Sh3gl2 (Endophilin-A1) in Rattus norvegicus

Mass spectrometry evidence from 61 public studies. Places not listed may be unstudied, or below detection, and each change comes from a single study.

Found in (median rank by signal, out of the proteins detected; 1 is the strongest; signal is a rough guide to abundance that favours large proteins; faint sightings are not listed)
• cerebellum molecular layer [rank 39 of 5100 (1 study)]
• cerebellar white matter [rank 48 of 4900 (1 study)]
• medial prefrontal cortex [rank 71 of 4500 (1 study)]
• visual cortex [rank 60 of 1900 (1 study)]
• frontal cortex [rank 110 of 5800 (2 studies, 53 to 160)]
• hippocampus [rank 120 of 4000 (11 studies, middle half 100 to 120)]
• medial amygdala [rank 140 of 4500 (1 study)]
• nucleus accumbens [rank 170 of 5900 (2 studies, 120 to 230)]
• lateral septum [rank 160 of 3800 (1 study)]
• neocortex [rank 150 of 3300 (1 study)]
• cerebral cortex [rank 180 of 3900 (1 study)]
• brain [rank 190 of 3200 (9 studies, middle half 140 to 240)]
• trigeminal ganglion [rank 330 of 4800 (1 study)]
• spinal cord [rank 380 of 5500 (4 studies, 260 to 520)]
• retina [rank 120 of 520 (2 studies, 89 to 150)]
• spinal dorsal horn [rank 260 of 1700 (1 study)]
• cortical neurons [rank 580 of 3300 (2 studies, 470 to 690)]
• neurointermediate lobe of pituitary [rank 1100 of 7400 (2 studies, 980 to 1200)]
• bone marrow mesenchymal stromal cells [rank 1200 of 7300 (1 study)]
• cultured neuronal cells [rank 1100 of 6300 (1 study)]
• PC12 cells [rank 880 of 3600 (3 studies, 800 to 1800)]
• ependymal cells [rank 580 of 1100 (1 study)]
• cochlea [rank 930 of 2000 (1 study)]
• oligodendrocyte precursor cells [rank 1200 of 3400 (1 study)]
• testis [rank 2600 of 4400 (2 studies, 1400 to 3900)]
• INS-1E cells [rank 4100 of 10000 (1 study)]
• lung [rank 3500 of 5100 (1 study)]
• glomerulus [rank 3900 of 6200 (1 study)]
• heart primordium [rank 5000 of 7200 (1 study)]

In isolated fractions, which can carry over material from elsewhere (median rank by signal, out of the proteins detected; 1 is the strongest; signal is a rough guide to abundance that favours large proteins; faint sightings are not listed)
• hippocampus, synaptoneurosomes [rank 83 of 3800 (1 study)]
• prefrontal cortex, cytosol [rank 64 of 1200 (2 studies)]
• frontal cortex, synaptosomes [rank 200 of 6700 (1 study)]
• striatum, membranes [rank 130 of 2400 (1 study)]
• prefrontal cortex, non-synaptic mitochondria [rank 91 of 960 (1 study)]
• prefrontal cortex, synaptosol [rank 100 of 850 (1 study)]
• prefrontal cortex, synaptosomes [rank 160 of 1800 (1 study)]
• cultured neurons, membranes [rank 200 of 2300 (1 study)]
• hippocampus, synaptosomes [rank 250 of 2100 (1 study)]
• brain, synaptic vesicles [rank 680 of 3200 (1 study)]
• INS-1E cells, cytoplasm [rank 1800 of 6800 (1 study)]

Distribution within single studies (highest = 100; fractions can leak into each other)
• brain 100, spleen 2, lung 1, kidney 1, down to testis 1
• fractions of INS-1E cells: cytoplasm 100, whole 31, nucleus 5, membranes 4

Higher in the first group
• rat PC12 cells (total cell lysate) | ATG5 knockout vs wild type | 1.7× (n=3)

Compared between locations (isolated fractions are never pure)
• Rattus norvegicus brain | synaptic vesicle fraction vs synaptosome fraction | 29× lower (n=3)
• Rattus norvegicus | brain vs liver | quantified only in brain (n=3)
• Rattus norvegicus INS-1E cells | cytoplasm vs total lysate | 2.6× higher (n=3)
• Rattus norvegicus INS-1E cells | membrane fraction vs total lysate | 8.9× lower (n=3)
• Rattus norvegicus INS-1E cells | nucleus vs total lysate | 6.6× lower (n=3)